SAUSA300_1698 – YtxH domain-containing protein in Staphylococcus aureus

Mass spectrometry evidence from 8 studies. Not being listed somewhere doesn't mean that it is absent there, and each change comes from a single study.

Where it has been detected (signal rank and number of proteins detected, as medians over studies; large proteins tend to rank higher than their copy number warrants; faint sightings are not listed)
- cultured cells | no. 170 of 1400 (7 studies, 63 to 420)

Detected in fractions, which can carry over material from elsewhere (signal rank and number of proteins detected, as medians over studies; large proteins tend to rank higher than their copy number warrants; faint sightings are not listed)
- cultured cells, cell surface | no. 69 of 560 (1 study)
- cultured cells, culture medium | no. 410 of 1400 (1 study)

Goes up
- cells of Staphylococcus aureus USA300 LAC grown in TSB; 6 h vs 3 h of growth: 1.7x (n=4)
- cells of Staphylococcus aureus USA300 LAC grown in TSB; 16 h vs 3 h of growth: 3.7x (n=4)
- secreted proteins from Staphylococcus aureus USA300 LAC cultures grown in TSB; 6 h vs 3 h of growth: 1.5x (n=4)
- secreted proteins from Staphylococcus aureus USA300 LAC cultures grown in TSB; 16 h vs 3 h of growth: 6.6x (n=4)

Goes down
- Staphylococcus aureus USA300 LAC wild-type cells grown in TSB; 500 µM 2,2-dipyridyl (6 h) vs untreated: 1.6x (n=3)
- Staphylococcus aureus USA300 Lac (JE2) cells; 6 µM L15 (5 h) vs DMSO: 16x (n=4)
- Staphylococcus aureus JE2 (MRSA) cultures grown on agar; growth on bovine serum vs growth on BHI: 1.7x (n=5)
- Staphylococcus aureus JE2 (MRSA) cultures grown on agar; growth in milk vs growth on BHI: 2.5x (n=5)